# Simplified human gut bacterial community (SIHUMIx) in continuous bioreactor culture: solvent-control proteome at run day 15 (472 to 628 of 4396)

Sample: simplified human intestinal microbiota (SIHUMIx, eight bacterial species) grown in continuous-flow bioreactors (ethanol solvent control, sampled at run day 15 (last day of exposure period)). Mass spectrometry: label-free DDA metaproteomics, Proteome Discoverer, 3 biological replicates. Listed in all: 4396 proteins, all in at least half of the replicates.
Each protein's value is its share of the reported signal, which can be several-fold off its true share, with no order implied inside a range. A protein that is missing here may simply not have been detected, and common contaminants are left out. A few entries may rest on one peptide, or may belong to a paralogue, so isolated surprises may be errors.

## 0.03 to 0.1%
{"symbol": "A0A6P1YTK1", "protein": "Acetyl-CoA decarbonylase/synthase complex subunit delta OS", "organism": ""}
{"symbol": "A0A6P1YV06", "protein": "Carboxyl transferase OS", "organism": ""}
{"symbol": "A0A6P1YXG7", "protein": "Ketol-acid reductoisomerase (NADP(+)) OS", "organism": ""}
{"symbol": "A0A6P1YXN6", "protein": "Urocanate hydratase OS", "organism": ""}
{"symbol": "A0A6P1Z1C5", "protein": "Elongation factor Tu OS", "organism": ""}
{"symbol": "A0A6P1Z1D2", "protein": "Glucose-1-phosphate adenylyltransferase subunit GlgD OS", "organism": ""}
{"symbol": "A0A6P1Z1F3", "protein": "V-type ATP synthase beta chain OS", "organism": ""}
{"symbol": "A0A6P1Z4X0", "protein": "50S ribosomal protein L29 OS", "organism": ""}
{"symbol": "A0A6P1Z4Z3", "protein": "30S ribosomal protein S11 OS", "organism": ""}
{"symbol": "A0A6P1Z722", "protein": "Extracellular solute-binding protein OS", "organism": ""}
{"symbol": "A0A6P1Z8F7", "protein": "L,D-transpeptidase family protein OS", "organism": ""}
{"symbol": "A0A6P1ZAD7", "protein": "Substrate-binding domain-containing protein OS", "organism": ""}
{"symbol": "A0A6P1ZBB0", "protein": "GGGtGRT protein OS", "organism": ""}
{"symbol": "A0A6P1ZCE2", "protein": "Pyrophosphate--fructose 6-phosphate 1-phosphotransferase OS", "organism": ""}
{"symbol": "adhE", "protein": "Bifunctional aldehyde-alcohol dehydrogenase AdhE", "organism": "Escherichia coli"}
{"symbol": "ahcY", "protein": "Adenosylhomocysteinase", "organism": "Bacteroides thetaiotaomicron"}
{"symbol": "ANACAC_00253", "protein": "Acyl-CoA dehydrogenase, C-terminal domain protein OS", "organism": "Anaerostipes caccae"}
{"symbol": "ANACAC_03145", "protein": "Rubredoxin OS", "organism": "Anaerostipes caccae"}
{"symbol": "ANACAC_03620", "protein": "PTS system, mannose/fructose/sorbose family, IID component OS", "organism": "Anaerostipes caccae"}
{"symbol": "argC", "protein": "N-acetyl-gamma-glutamyl-phosphate reductase", "organism": "Bacteroides thetaiotaomicron"}
{"symbol": "argH", "protein": "Argininosuccinate lyase", "organism": "Bacteroides thetaiotaomicron"}
{"symbol": "aroC", "protein": "Chorismate synthase", "organism": "Bacteroides thetaiotaomicron"}
{"symbol": "asnA", "protein": "Aspartate--ammonia ligase", "organism": "Bacteroides thetaiotaomicron"}
{"symbol": "aspA", "protein": "Aspartate ammonia-lyase", "organism": "Escherichia coli"}
{"symbol": "BT_0083", "protein": "RiboL-PSP-HEPN domain-containing protein", "organism": "Bacteroides thetaiotaomicron"}
{"symbol": "BT_0261", "protein": "Uncharacterized protein", "organism": "Bacteroides thetaiotaomicron"}
{"symbol": "BT_0267", "protein": "Two-component system sensor histidine kinase/response regulator, hybrid (One component system) OS", "organism": "Bacteroides thetaiotaomicron"}
{"symbol": "BT_0270", "protein": "FAS1 domain-containing protein", "organism": "Bacteroides thetaiotaomicron"}
{"symbol": "BT_0271", "protein": "DUF5007 domain-containing protein", "organism": "Bacteroides thetaiotaomicron"}
{"symbol": "BT_0317", "protein": "SusC homolog OS", "organism": "Bacteroides thetaiotaomicron"}
{"symbol": "BT_0330", "protein": "Ketoisovalerate oxidoreductase subunit vorA OS", "organism": "Bacteroides thetaiotaomicron"}
{"symbol": "BT_0416", "protein": "Possible sulfotransferase OS", "organism": "Bacteroides thetaiotaomicron"}
{"symbol": "BT_0430", "protein": "Indolepyruvate oxidoreductase subunit IorA OS", "organism": "Bacteroides thetaiotaomicron"}
{"symbol": "BT_0461", "protein": "Beta-galactosidase OS", "organism": "Bacteroides thetaiotaomicron"}
{"symbol": "BT_0489", "protein": "Putative gluconate aldolase OS", "organism": "Bacteroides thetaiotaomicron"}
{"symbol": "BT_0550", "protein": "Putative glycerophosphodiester phosphodiesterase OS", "organism": "Bacteroides thetaiotaomicron"}
{"symbol": "BT_0555", "protein": "Amidophosphoribosyltransferase OS", "organism": "Bacteroides thetaiotaomicron"}
{"symbol": "BT_0572", "protein": "Acetohydroxyacid synthase small subunit Related OS", "organism": "Bacteroides thetaiotaomicron"}
{"symbol": "BT_0587", "protein": "Prolyl oligopeptidase family protein OS", "organism": "Bacteroides thetaiotaomicron"}
{"symbol": "BT_0657", "protein": "DNA helicase OS", "organism": "Bacteroides thetaiotaomicron"}
{"symbol": "BT_0692", "protein": "Putative calcineurin superfamily phosphohydrolase OS", "organism": "Bacteroides thetaiotaomicron"}
{"symbol": "BT_0770", "protein": "YhcH/YjgK/YiaL family protein", "organism": "Bacteroides thetaiotaomicron"}
{"symbol": "BT_0807", "protein": "DnaK suppressor protein, putative OS", "organism": "Bacteroides thetaiotaomicron"}
{"symbol": "BT_0898", "protein": "ATP-dependent Clp protease OS", "organism": "Bacteroides thetaiotaomicron"}
{"symbol": "BT_0958", "protein": "Two-component system sensor histidine kinase/response regulator, hybrid (One component system) OS", "organism": "Bacteroides thetaiotaomicron"}
{"symbol": "BT_1088", "protein": "Type IX secretion system protein PorV domain-containing protein", "organism": "Bacteroides thetaiotaomicron"}
{"symbol": "BT_1292", "protein": "Thiol:disulfide interchange protein OS", "organism": "Bacteroides thetaiotaomicron"}
{"symbol": "BT_1383", "protein": "Oxidoreductase, aldo/keto reductase OS", "organism": "Bacteroides thetaiotaomicron"}
{"symbol": "BT_1433", "protein": "Putative oxidoreductase OS", "organism": "Bacteroides thetaiotaomicron"}
{"symbol": "BT_1450", "protein": "Propionyl-CoA carboxylase beta chain OS", "organism": "Bacteroides thetaiotaomicron"}
{"symbol": "BT_1486", "protein": "Quinoprotein amine dehydrogenase-like protein OS", "organism": "Bacteroides thetaiotaomicron"}
{"symbol": "BT_1487", "protein": "Quinonprotein alcohol dehydrogenase-like protein OS", "organism": "Bacteroides thetaiotaomicron"}
{"symbol": "BT_1560", "protein": "Quinolinate phosphoribosyltransferase [decarboxylating] OS", "organism": "Bacteroides thetaiotaomicron"}
{"symbol": "BT_1613", "protein": "Outer membrane chaperone Skp (OmpH) OS", "organism": "Bacteroides thetaiotaomicron"}
{"symbol": "BT_1846", "protein": "Putative dipeptidyl-peptidase III OS", "organism": "Bacteroides thetaiotaomicron"}
{"symbol": "BT_1859", "protein": "3-isopropylmalate dehydratase OS", "organism": "Bacteroides thetaiotaomicron"}
{"symbol": "BT_1923", "protein": "O-acetylhomoserine (Thiol)-lyase OS", "organism": "Bacteroides thetaiotaomicron"}
{"symbol": "BT_1954", "protein": "Putative surface layer protein OS", "organism": "Bacteroides thetaiotaomicron"}
{"symbol": "BT_1971", "protein": "Catalase OS", "organism": "Bacteroides thetaiotaomicron"}
{"symbol": "BT_2103", "protein": "Transcriptional regulator OS", "organism": "Bacteroides thetaiotaomicron"}
{"symbol": "BT_2259", "protein": "Putative lipoprotein OS", "organism": "Bacteroides thetaiotaomicron"}
{"symbol": "BT_2261", "protein": "Lipid-binding hydrolase", "organism": "Bacteroides thetaiotaomicron"}
{"symbol": "BT_2403", "protein": "Aspartokinase OS", "organism": "Bacteroides thetaiotaomicron"}
{"symbol": "BT_2434", "protein": "Pyridine nucleotide-disulphide oxidoreductase OS", "organism": "Bacteroides thetaiotaomicron"}
{"symbol": "BT_2527", "protein": "Uridine kinase (Uridine monophosphokinase) OS", "organism": "Bacteroides thetaiotaomicron"}
{"symbol": "BT_2625", "protein": "SusD homolog OS", "organism": "Bacteroides thetaiotaomicron"}
{"symbol": "BT_2626", "protein": "SusC homolog OS", "organism": "Bacteroides thetaiotaomicron"}
{"symbol": "BT_2662", "protein": "Alpha-galactosidase OS", "organism": "Bacteroides thetaiotaomicron"}
{"symbol": "BT_2687", "protein": "Cation efflux system protein OS", "organism": "Bacteroides thetaiotaomicron"}
{"symbol": "BT_2688", "protein": "Outer membrane efflux protein OS", "organism": "Bacteroides thetaiotaomicron"}
{"symbol": "BT_2741", "protein": "Sigma-54 modulation protein OS", "organism": "Bacteroides thetaiotaomicron"}
{"symbol": "BT_2755", "protein": "Aspartate ammonia-lyase OS", "organism": "Bacteroides thetaiotaomicron"}
{"symbol": "BT_2812", "protein": "Alkyl hydroperoxide reductase C OS", "organism": "Bacteroides thetaiotaomicron"}
{"symbol": "BT_2834", "protein": "Peptidyl-dipeptidase OS", "organism": "Bacteroides thetaiotaomicron"}
{"symbol": "BT_3145", "protein": "Uncharacterized protein", "organism": "Bacteroides thetaiotaomicron"}
{"symbol": "BT_3241", "protein": "SusD homolog OS", "organism": "Bacteroides thetaiotaomicron"}
{"symbol": "BT_3244", "protein": "BACON domain-containing protein OS", "organism": "Bacteroides thetaiotaomicron"}
{"symbol": "BT_3293", "protein": "Beta-galactosidase OS", "organism": "Bacteroides thetaiotaomicron"}
{"symbol": "BT_3310", "protein": "SusC homolog OS", "organism": "Bacteroides thetaiotaomicron"}
{"symbol": "BT_3329", "protein": "DUF4988 domain-containing protein OS", "organism": "Bacteroides thetaiotaomicron"}
{"symbol": "BT_3529", "protein": "Aldose 1-epimerase OS", "organism": "Bacteroides thetaiotaomicron"}
{"symbol": "BT_3579", "protein": "DNA topoisomerase (ATP-hydrolyzing) OS", "organism": "Bacteroides thetaiotaomicron"}
{"symbol": "BT_3648", "protein": "Putative modulator of DNA gyrase OS", "organism": "Bacteroides thetaiotaomicron"}
{"symbol": "BT_3661", "protein": "Alpha-glucosidase OS", "organism": "Bacteroides thetaiotaomicron"}
{"symbol": "BT_3674", "protein": "Six-hairpin glycosidase OS", "organism": "Bacteroides thetaiotaomicron"}
{"symbol": "BT_3681", "protein": "SusD homolog OS", "organism": "Bacteroides thetaiotaomicron"}
{"symbol": "BT_3685", "protein": "Beta-glucanase OS", "organism": "Bacteroides thetaiotaomicron"}
{"symbol": "BT_3744", "protein": "OMP_b-brl_2 domain-containing protein OS", "organism": "Bacteroides thetaiotaomicron"}
{"symbol": "BT_3755", "protein": "Acetyl-coenzyme A synthetase OS", "organism": "Bacteroides thetaiotaomicron"}
{"symbol": "BT_3811", "protein": "Putative endothelin-converting enzyme OS", "organism": "Bacteroides thetaiotaomicron"}
{"symbol": "BT_3840", "protein": "Putative RNA-binding protein rbpA OS", "organism": "Bacteroides thetaiotaomicron"}
{"symbol": "BT_3848", "protein": "Peptidyl-prolyl cis-trans isomerase OS", "organism": "Bacteroides thetaiotaomicron"}
{"symbol": "BT_3864", "protein": "Tryptophan--tRNA ligase OS", "organism": "Bacteroides thetaiotaomicron"}
{"symbol": "BT_3922", "protein": "Putative ThiJ family intracellular protease/amidase OS", "organism": "Bacteroides thetaiotaomicron"}
{"symbol": "BT_3925", "protein": "Nucleoside diphosphate kinase OS", "organism": "Bacteroides thetaiotaomicron"}
{"symbol": "BT_3934", "protein": "Putative phospho-2-dehydro-3-deoxyheptonate aldolase/chorismate mutase OS", "organism": "Bacteroides thetaiotaomicron"}
{"symbol": "BT_3958", "protein": "SusC homolog OS", "organism": "Bacteroides thetaiotaomicron"}
{"symbol": "BT_3961", "protein": "DUF4302 domain-containing protein", "organism": "Bacteroides thetaiotaomicron"}
{"symbol": "BT_4001", "protein": "Putative chromosome partitioning protein parB OS", "organism": "Bacteroides thetaiotaomicron"}
{"symbol": "BT_4010", "protein": "ParB/Sulfiredoxin domain-containing protein", "organism": "Bacteroides thetaiotaomicron"}
{"symbol": "BT_4152", "protein": "Beta-galactosidase OS", "organism": "Bacteroides thetaiotaomicron"}
{"symbol": "BT_4163", "protein": "FAS1 domain-containing protein OS", "organism": "Bacteroides thetaiotaomicron"}
{"symbol": "BT_4165", "protein": "SusD homolog OS", "organism": "Bacteroides thetaiotaomicron"}
{"symbol": "BT_4169", "protein": "SusD homolog OS", "organism": "Bacteroides thetaiotaomicron"}
{"symbol": "BT_4170", "protein": "Putative pectate lyase L OS", "organism": "Bacteroides thetaiotaomicron"}
{"symbol": "BT_4220", "protein": "Flotillin-like protein OS", "organism": "Bacteroides thetaiotaomicron"}
{"symbol": "BT_4241", "protein": "Lactase OS", "organism": "Bacteroides thetaiotaomicron"}
{"symbol": "BT_4262", "protein": "Peptidyl-dipeptidase OS", "organism": "Bacteroides thetaiotaomicron"}
{"symbol": "BT_4296", "protein": "MscS mechanosensitive ion channel OS", "organism": "Bacteroides thetaiotaomicron"}
{"symbol": "BT_4367", "protein": "Putative outer membrane protein OS", "organism": "Bacteroides thetaiotaomicron"}
{"symbol": "BT_4412", "protein": "Transglutaminase-like protein OS", "organism": "Bacteroides thetaiotaomicron"}
{"symbol": "BT_4468", "protein": "Arsenate reductase family protein", "organism": "Bacteroides thetaiotaomicron"}
{"symbol": "BT_4554", "protein": "Purine nucleoside phosphorylase II OS", "organism": "Bacteroides thetaiotaomicron"}
{"symbol": "BT_4592", "protein": "Sec translocon accessory complex subunit YajC", "organism": "Bacteroides thetaiotaomicron"}
{"symbol": "BT_4668", "protein": "Arabinogalactan endo-beta-1,4-galactanase OS", "organism": "Bacteroides thetaiotaomicron"}
{"symbol": "BT_4669", "protein": "DUF5114 domain-containing protein", "organism": "Bacteroides thetaiotaomicron"}
{"symbol": "BT_4690", "protein": "Alpha-amylase OS", "organism": "Bacteroides thetaiotaomicron"}
{"symbol": "BT_4699", "protein": "Putative hydrolase, haloacid dehalogenase-like hydrolase OS", "organism": "Bacteroides thetaiotaomicron"}
{"symbol": "CLORAM_00276", "protein": "ABC transporter, substrate-binding protein, family 5 OS", "organism": "Thomasclavelia ramosa"}
{"symbol": "CLORAM_00784", "protein": "Uncharacterized protein", "organism": "Thomasclavelia ramosa"}
{"symbol": "CLORAM_01054", "protein": "PTS mannose/fructose/sorbose transporter subunit IIB OS", "organism": "Thomasclavelia ramosa"}
{"symbol": "CLORAM_01560", "protein": "Aldehyde-alcohol dehydrogenase OS", "organism": "Thomasclavelia ramosa"}
{"symbol": "CLORAM_02563", "protein": "NADH peroxidase OS", "organism": "Thomasclavelia ramosa"}
{"symbol": "cysS", "protein": "Cysteine--tRNA ligase", "organism": "Bacteroides thetaiotaomicron"}
{"symbol": "der", "protein": "GTPase Der", "organism": "Bacteroides thetaiotaomicron"}
{"symbol": "fabH2", "protein": "Beta-ketoacyl-[acyl-carrier-protein] synthase III 2", "organism": "Bacteroides thetaiotaomicron"}
{"symbol": "ftsA", "protein": "Cell division protein FtsA OS", "organism": "Bacteroides thetaiotaomicron"}
{"symbol": "ftsH", "protein": "ATP-dependent zinc metalloprotease FtsH OS", "organism": "Bacteroides thetaiotaomicron"}
{"symbol": "fucI", "protein": "L-fucose isomerase", "organism": "Bacteroides thetaiotaomicron"}
{"symbol": "gap", "protein": "Glyceraldehyde-3-phosphate dehydrogenase OS", "organism": "Anaerostipes caccae"}
{"symbol": "gapA", "protein": "Glyceraldehyde-3-phosphate dehydrogenase A", "organism": "Escherichia coli"}
{"symbol": "gcvH", "protein": "Glycine cleavage system H protein", "organism": "Bacteroides thetaiotaomicron"}
{"symbol": "gpmA2", "protein": "2,3-bisphosphoglycerate-dependent phosphoglycerate mutase 2", "organism": "Bacteroides thetaiotaomicron"}
{"symbol": "greA", "protein": "Transcription elongation factor GreA OS", "organism": "Bacteroides thetaiotaomicron"}
{"symbol": "map", "protein": "Methionine aminopeptidase OS", "organism": "Bacteroides thetaiotaomicron"}
{"symbol": "mutL", "protein": "DNA mismatch repair protein MutL", "organism": "Bacteroides thetaiotaomicron"}
{"symbol": "nqrC", "protein": "Na(+)-translocating NADH-quinone reductase subunit C OS", "organism": "Bacteroides thetaiotaomicron"}
{"symbol": "pdxA", "protein": "4-hydroxythreonine-4-phosphate dehydrogenase", "organism": "Bacteroides thetaiotaomicron"}
{"symbol": "pepT", "protein": "Peptidase T", "organism": "Bacteroides thetaiotaomicron"}
{"symbol": "pfkA2", "protein": "ATP-dependent 6-phosphofructokinase 2", "organism": "Bacteroides thetaiotaomicron"}
{"symbol": "pheS", "protein": "Phenylalanine--tRNA ligase alpha subunit", "organism": "Bacteroides thetaiotaomicron"}
{"symbol": "purD", "protein": "Phosphoribosylamine--glycine ligase OS", "organism": "Bacteroides thetaiotaomicron"}
{"symbol": "pyrH", "protein": "Uridylate kinase", "organism": "Bacteroides thetaiotaomicron"}
{"symbol": "rplB", "protein": "Large ribosomal subunit protein uL2", "organism": "Escherichia coli"}
{"symbol": "rplX", "protein": "Large ribosomal subunit protein uL24", "organism": "Bacteroides thetaiotaomicron"}
{"symbol": "rpmA", "protein": "Large ribosomal subunit protein bL27", "organism": "Bacteroides thetaiotaomicron"}
{"symbol": "rpmD", "protein": "Large ribosomal subunit protein uL30", "organism": "Bacteroides thetaiotaomicron"}
{"symbol": "rpsK", "protein": "Small ribosomal subunit protein uS11", "organism": "Bacteroides thetaiotaomicron"}
{"symbol": "rpsL", "protein": "Small ribosomal subunit protein uS12", "organism": "Bacteroides thetaiotaomicron"}
{"symbol": "rpsP", "protein": "Small ribosomal subunit protein bS16", "organism": "Bacteroides thetaiotaomicron"}
{"symbol": "rpsQ1", "protein": "Small ribosomal subunit protein uS17A", "organism": "Bacteroides thetaiotaomicron"}
{"symbol": "rpsS", "protein": "Small ribosomal subunit protein uS19", "organism": "Bacteroides thetaiotaomicron"}
{"symbol": "speA", "protein": "Biosynthetic arginine decarboxylase", "organism": "Bacteroides thetaiotaomicron"}
{"symbol": "spt", "protein": "Serine palmitoyltransferase", "organism": "Bacteroides thetaiotaomicron"}
{"symbol": "tuf", "protein": "Elongation factor Tu OS", "organism": "Thomasclavelia ramosa"}
{"symbol": "xylA", "protein": "Xylose isomerase", "organism": "Bacteroides thetaiotaomicron"}
{"symbol": "ychF", "protein": "Ribosome-binding ATPase YchF OS", "organism": "Bacteroides thetaiotaomicron"}